23687505 (Uncharacterized protein), Aedes aegypti

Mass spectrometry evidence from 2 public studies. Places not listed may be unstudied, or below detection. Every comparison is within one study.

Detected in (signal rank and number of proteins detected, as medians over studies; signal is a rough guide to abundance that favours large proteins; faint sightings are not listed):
- embryo (Aedes aegypti with Wolbachia pipientis): rank 370 of 1000 (1 study)
- larva: rank 550 of 860 (1 study)
- testis (Aedes aegypti with Wolbachia pipientis): rank 1100 of 2400 (1 study)